## Bromodomain adjacent to zinc finger domain protein 1A (BAZ1A) in Homo sapiens (entries 1 to 214 of 643)

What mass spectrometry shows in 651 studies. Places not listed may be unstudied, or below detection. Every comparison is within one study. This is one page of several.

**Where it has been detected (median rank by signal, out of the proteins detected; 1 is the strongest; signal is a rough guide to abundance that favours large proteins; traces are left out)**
- colon organoids: no. 57 of 6800 (1 study)
- AGS cells: no. 52 of 5300 (3 studies, 50 to 4100)
- A549-ACE2 cells (Homo sapiens with Severe acute respiratory syndrome-related coronavirus): no. 150 of 5700 (1 study)
- Merkel cell carcinoma xenograft tumor (Homo sapiens with Mus musculus): no. 400 of 11000 (1 study)
- OE33 cells: no. 290 of 5500 (1 study)
- CHP-212 cells: no. 180 of 1900 (1 study)
- SU.86.86 cells: no. 380 of 7900 (1 study)
- cultured breast cell line: no. 400 of 6900 (1 study)
- NALM-6 cells: no. 510 of 8100 (1 study)
- RC-K8 cells: no. 540 of 7800 (1 study)
- MEL202 R625G-DEG cells: no. 560 of 7900 (1 study)
- LS174T cells: no. 480 of 6000 (1 study)
- KBM-7 cells: no. 560 of 7500 (1 study)
- intestinal organoid monolayers (Homo sapiens with microbial community): no. 550 of 6300 (1 study)
- OCI-Ly1 cells: no. 640 of 7900 (1 study)
- LM2 cells: no. 640 of 7400 (1 study)
- TEX cells: no. 660 of 6800 (1 study)
- KYSE-270 cells: no. 810 of 8300 (1 study)
- Huh1 cells: no. 720 of 5900 (2 studies, 420 to 1000)
- OCI-AML2 cells: no. 690 of 5200 (2 studies, 500 to 880)
- JJN-3 cells: no. 910 of 8400 (1 study)
- THP-1 macrophages (Homo sapiens with Vaccinia virus): no. 870 of 7200 (1 study)
- MOLT-4 cells: no. 790 of 5600 (2 studies, 480 to 1100)
- D283 Med cells: no. 1000 of 9600 (1 study)
- THP-1 cells (Homo sapiens with Semliki Forest virus): no. 770 of 4900 (1 study)
- SEM cells: no. 1000 of 8100 (1 study)
- COR-L24 cells: no. 1100 of 8500 (1 study)
- cardiac organoids: no. 940 of 6600 (1 study)
- HaCaT cells (Homo sapiens with Human alphaherpesvirus 1): no. 880 of 5800 (1 study)
- MM6 cells: no. 900 of 5900 (1 study)
- fibroblasts (Homo sapiens with Human betaherpesvirus 5): no. 1000 of 6900 (1 study)
- SK-N-BE(2) cells (Homo sapiens with Human alphaherpesvirus 3): no. 920 of 5600 (1 study)
- A549 cells (Homo sapiens with Human adenovirus C serotype 5): no. 930 of 5600 (1 study)
- renal proximal tubular epithelial cells (Homo sapiens with BK polyomavirus): no. 1100 of 7500 (1 study)
- PL-21 cells: no. 970 of 5700 (1 study)
- BT-20 cells: no. 1200 of 8100 (1 study)
- KM12 cells: no. 980 of 5500 (2 studies, 300 to 1700)
- TIG-3 cells: no. 1100 of 6700 (1 study)
- renal proximal tubular epithelial cells: no. 1200 of 7500 (1 study)
- Mono-Mac-6 cells: no. 1000 of 6000 (1 study)
- NCI-H1568 cells: no. 1100 of 7200 (1 study)
- high-grade glioma: no. 940 of 4600 (1 study)
- A549 cells (Homo sapiens with Simian adenovirus Y25 with Severe acute respiratory syndrome coronavirus 2): no. 1100 of 6400 (1 study)
- CuFi-5 cells: no. 850 of 3700 (1 study)
- MCF-7 cells: no. 1100 of 6400 (21 studies, middle half 850 to 2700)
- Flp-In T-REx 293 cells: no. 1300 of 8300 (1 study)
- urothelial cells (Homo sapiens with BK polyomavirus): no. 1300 of 7500 (1 study)
- 293T cells (Homo sapiens with Severe acute respiratory syndrome coronavirus 2): no. 1300 of 7600 (1 study)
- 1BR3-hTERT cells: no. 1300 of 7400 (1 study)
- DU145 cells: no. 1200 of 6200 (2 studies, 640 to 1800)
- urothelial cells: no. 1300 of 7500 (1 study)
- OCI-AML3 cells: no. 1000 of 4300 (3 studies, 900 to 1500)
- MCF7 and T47D cells: no. 1300 of 7400 (1 study)
- prostate cancer cells: no. 1400 of 8400 (2 studies, 580 to 2300)
- A431 cells: no. 1400 of 8000 (2 studies, 200 to 2700)
- CHME3 cells: no. 990 of 3800 (1 study)
- RS4;11 cells: no. 1200 of 5800 (1 study)
- HL-60 cells: no. 1200 of 5800 (2 studies, 940 to 1600)
- giant cell tumor of bone cells: no. 1400 of 7000 (1 study)
- osteosarcoma cells: no. 1400 of 7100 (1 study)
- 1321N1 cells: no. 1700 of 11000 (1 study)
- SCC13 cells: no. 1100 of 4400 (1 study)
- KM12L4a cells: no. 1300 of 5600 (1 study)
- NCI-H929 cells: no. 1600 of 8500 (1 study)
- vertebra bone marrow: no. 1300 of 5400 (1 study)
- embryoid bodies: no. 1500 of 7200 (1 study)
- OCI-AML5 cells: no. 1300 of 5900 (1 study)
- HaCaT cells: no. 1600 of 8400 (3 studies, 880 to 3600)
- A549-ACE2 cells: no. 1300 of 5700 (3 studies, 190 to 2000)
- RKO cells: no. 1400 of 5900 (7 studies, 310 to 2500)
- HT-1080 cells: no. 1700 of 8500 (2 studies, 1600 to 1700)
- ovarian clear cell carcinoma cells: no. 1400 of 6100 (1 study)
- T2 cells: no. 1200 of 4700 (1 study)
- SIG-M5 cells: no. 1400 of 5800 (1 study)
- HEL92.1.7 cells: no. 1400 of 5800 (1 study)
- T-ALL cells: no. 1300 of 4800 (2 studies, 1000 to 1500)
- SNU-C5 cells (Homo sapiens with Escherichia coli): no. 1800 of 9100 (1 study)
- MDA-MB-231-LM2 cells: no. 1400 of 5600 (1 study)
- EOL-1 cells: no. 1400 of 5900 (1 study)
- A673 cells: no. 1500 of 5900 (2 studies, 790 to 2100)
- A549-ACE2 cells (Homo sapiens with Severe acute respiratory syndrome coronavirus 2): no. 1400 of 5700 (3 studies, 180 to 2100)
- low-density neutrophils: no. 1100 of 3200 (1 study)
- Huh7 cells (Homo sapiens with Severe acute respiratory syndrome coronavirus 2): no. 1700 of 7600 (1 study)
- Huh7 cells: no. 1700 of 7400 (9 studies, middle half 610 to 3100)
- 143B cells: no. 1300 of 4500 (1 study)
- THP-1 cells: no. 1400 of 5100 (15 studies, middle half 880 to 2300)
- N/TERT-1 keratinocytes: no. 1600 of 6900 (1 study)
- LS180 cells: no. 2100 of 11000 (1 study)
- SNU-C5 cells: no. 1800 of 8000 (1 study)
- pelvis bone marrow: no. 1500 of 5500 (1 study)
- HK-2 cells (Homo sapiens with Severe acute respiratory syndrome coronavirus 2): no. 1300 of 4300 (1 study)
- MCF10A cells: no. 1700 of 7200 (5 studies, 660 to 4200)
- MAST109 cells: no. 1900 of 8700 (1 study)
- HAP1 cells: no. 1700 of 7100 (11 studies, middle half 590 to 2300)
- Mast97 cells: no. 1900 of 8700 (1 study)
- ML-2 cells: no. 1600 of 5800 (1 study)
- peripheral blood AML blasts: no. 1600 of 5500 (1 study)
- SaOS-2 cells: no. 1500 of 5400 (2 studies, 1200 to 1900)
- HFFF-TERT fibroblasts (Homo sapiens with Human betaherpesvirus 5): no. 1800 of 7000 (2 studies, 1700 to 1800)
- bone marrow mesenchymal stem cells: no. 1800 of 7100 (1 study)
- B cells: no. 1500 of 4900 (2 studies, 1200 to 1700)
- HEK293T cells: no. 1600 of 5700 (35 studies, middle half 1200 to 2300)
- SD-1 cells: no. 1600 of 5700 (1 study)
- SF188 cells: no. 1100 of 2800 (1 study)
- SK-MEL-147 cells: no. 2000 of 8000 (1 study)
- NB4 cells: no. 1700 of 6000 (1 study)
- K029A cells: no. 1800 of 6600 (1 study)
- A549 cells (Homo sapiens with Influenza B virus): no. 1600 of 5300 (1 study)
- HepG2 cells: no. 1800 of 7000 (16 studies, middle half 610 to 2600)
- AML cells: no. 1700 of 5800 (2 studies, 890 to 2500)
- HCCLM3 cells: no. 1700 of 5800 (1 study)
- fibroblasts: no. 1900 of 7300 (3 studies, 1700 to 2000)
- fibroblasts (Homo sapiens with Murine respirovirus): no. 1900 of 7300 (1 study)
- LUHMES cells: no. 1600 of 4700 (2 studies, 1500 to 1600)
- Kasumi-1 cells: no. 1600 of 5200 (2 studies, 1600 to 1700)
- EGI-1 cells: no. 1700 of 5800 (1 study)
- testis: no. 1700 of 5700 (1 study)
- PC-3 cells: no. 1900 of 6900 (7 studies, 810 to 3900)
- Jurkat cells: no. 1800 of 6200 (17 studies, middle half 1300 to 2400)
- 293T cells: no. 1700 of 5400 (2 studies, 1300 to 2100)
- KCNR cells: no. 2200 of 8700 (1 study)
- PSN1 cells: no. 2200 of 8900 (1 study)
- TT cells: no. 2100 of 8100 (1 study)
- HEK293 cells: no. 2000 of 6900 (35 studies, middle half 1300 to 2200)
- U937 cells: no. 1800 of 5800 (5 studies, 1100 to 2400)
- cancer cell lines: no. 2000 of 6900 (2 studies, 1700 to 2200)
- NCI-H1975 cells: no. 2100 of 7900 (1 study)
- embryonic stem cells: no. 2100 of 8000 (4 studies, 1500 to 2700)
- SET-2 cells: no. 1800 of 5900 (1 study)
- KG-1 cells: no. 1900 of 6000 (1 study)
- decidua: no. 1000 of 1900 (1 study)
- HD-MB03 cells: no. 1600 of 4300 (2 studies, 230 to 2900)
- THP-1 macrophages: no. 1700 of 5200 (4 studies, 900 to 2100)
- neuroblastoma cells: no. 1300 of 2700 (2 studies, 1000 to 1500)
- SCaBER cells: no. 1800 of 5400 (1 study)
- LS1034 cells: no. 2200 of 7900 (1 study)
- T-REx-293 cells: no. 2100 of 7100 (2 studies, 1300 to 2800)
- carotid atherosclerotic plaque: no. 1600 of 4400 (1 study)
- iPSC-derived neurons: no. 1900 of 6100 (2 studies, 1600 to 2200)
- olfactory neuroepithelial cells: no. 1300 of 2900 (1 study)
- A549 cells (Homo sapiens with Influenza A virus): no. 2100 of 7100 (4 studies, 1200 to 3000)
- DLD-1 cells: no. 2000 of 6600 (5 studies, 1200 to 3100)
- WaGa cells (Homo sapiens with Merkel cell polyomavirus): no. 1600 of 4200 (1 study)
- U1 cells (Homo sapiens with Human immunodeficiency virus 1): no. 2000 of 6400 (1 study)
- K562 cells: no. 2100 of 6900 (17 studies, middle half 1600 to 3800)
- MDA-MB-468 cells: no. 2000 of 6200 (4 studies, 1500 to 2500)
- SH-SY5Y cells: no. 2300 of 8000 (10 studies, middle half 1700 to 3000)
- H1792 cells: no. 1400 of 2900 (1 study)
- NB1 cells: no. 2400 of 8300 (2 studies, 860 to 3900)
- MIA PaCa-2 cells: no. 2000 of 6100 (8 studies, middle half 1800 to 2600)
- lymphoma cell lines: no. 2500 of 9100 (1 study)
- tumor pericytes: no. 2000 of 5600 (1 study)
- A549 cells: no. 2100 of 6700 (20 studies, middle half 1300 to 3500)
- OVCAR-8 cells: no. 2100 of 6300 (2 studies, 890 to 3300)
- SKM-1 cells: no. 2000 of 6000 (1 study)
- OCI cells: no. 1400 of 2900 (1 study)
- A375R cells: no. 2000 of 5600 (1 study)
- RH36 cells: no. 1700 of 4300 (1 study)
- peripheral blood leukemia cells: no. 2000 of 5600 (3 studies, 1700 to 2300)
- VM-Cub-1 cells: no. 1300 of 2400 (1 study)
- bronchial epithelial cells (Homo sapiens with Severe acute respiratory syndrome coronavirus 2): no. 2000 of 5400 (1 study)
- UT-7 cells: no. 2100 of 5900 (1 study)
- T24 cells: no. 2100 of 5700 (3 studies, 1100 to 4500)
- low-grade serous ovarian cancer cells: no. 1600 of 3400 (1 study)
- bronchial epithelial cells (Homo sapiens with Severe acute respiratory syndrome-related coronavirus): no. 2000 of 5400 (1 study)
- ME-1 cells: no. 2100 of 5800 (1 study)
- JeKo-1 cells: no. 2000 of 5500 (1 study)
- B-ALL cells: no. 1200 of 1800 (1 study)
- HEK293T cells (Homo sapiens with Severe acute respiratory syndrome coronavirus 2): no. 2000 of 5200 (1 study)
- hTERT RPE-1 cells: no. 2400 of 7800 (2 studies, 2400 to 2500)
- LPS141 cells: no. 2500 of 8200 (1 study)
- OV231 cells: no. 2300 of 7200 (1 study)
- acute myeloid leukemia cells: no. 1800 of 4300 (1 study)
- SQ20B cells: no. 1600 of 3200 (1 study)
- HCT116 cells: no. 2200 of 6300 (21 studies, middle half 1700 to 3200)
- KG-1a cells: no. 2200 of 6000 (1 study)
- Huh7 cells (Homo sapiens with Zika virus): no. 1200 of 1800 (1 study)
- Burkitt lymphoma tumor: no. 2000 of 4900 (1 study)
- bronchial epithelial cells: no. 2100 of 5500 (1 study)
- 22Rv1 cells: no. 2200 of 6000 (5 studies, 1200 to 3000)
- HUVEC-CS cells: no. 2200 of 5900 (1 study)
- Ewing sarcoma xenograft tumors (Homo sapiens with Mus musculus): no. 2200 of 5600 (1 study)
- HepAD38 cells: no. 1900 of 4400 (1 study)
- MDA-MB-231 cells: no. 2200 of 5700 (20 studies, middle half 1700 to 2600)
- PEO1 cells: no. 2300 of 6300 (1 study)
- umbilical vein endothelial cells: no. 2300 of 5900 (2 studies, 90 to 4400)
- CD34+ hematopoietic stem/progenitor cells: no. 2400 of 7000 (1 study)
- HSC-6 cells: no. 1700 of 3200 (1 study)
- ovarian tumor: no. 2700 of 8100 (2 studies, 260 to 5100)
- CD4+ T cells: no. 2600 of 7700 (2 studies, 1300 to 3900)
- HFFF-TERT fibroblasts (Homo sapiens with Vaccinia virus): no. 2500 of 6900 (2 studies, 2400 to 2600)
- cervical squamous cell carcinoma cells: no. 2400 of 6300 (1 study)
- SCC-25 cells: no. 1700 of 3300 (1 study)
- SK-N-BE(2) cells: no. 2400 of 6600 (2 studies, 970 to 3900)
- cultured cancer cells: no. 2700 of 8300 (1 study)
- PLB-985 cells: no. 2300 of 5900 (1 study)
- H1688 cells: no. 1400 of 2200 (1 study)
- SW1990 cells: no. 2500 of 7000 (1 study)
- Huh7 cells (Homo sapiens with MERS coronavirus): no. 2500 of 6900 (1 study)
- MD55A3 cells: no. 2600 of 7700 (1 study)
- SK-MEL-28 cells: no. 3200 of 11000 (1 study)
- HMC3 cells: no. 2700 of 8100 (2 studies, 2600 to 2800)
- BT-549 cells: no. 2600 of 7200 (2 studies, 1900 to 3300)
- MOLM-13 cells: no. 2700 of 7600 (2 studies, 1800 to 3500)
- NLF cells: no. 1800 of 3600 (1 study)
- Hep3B2.1-7 cells: no. 2500 of 6600 (1 study)
- CD8+ CAR-T cells: no. 2500 of 6400 (1 study)
- trophectoderm-like cells: no. 2900 of 8600 (1 study)
- PeTa cells: no. 1900 of 3700 (1 study)
- A549 cells (Homo sapiens with Severe acute respiratory syndrome coronavirus 2): no. 2400 of 6000 (2 studies, 2400 to 2500)
- Calu-3 cells: no. 2700 of 7400 (1 study)
- A1847 cells: no. 2100 of 4400 (1 study)
- pelvis: no. 2300 of 5400 (1 study)
- KARPAS-45 cells: no. 1800 of 3400 (1 study)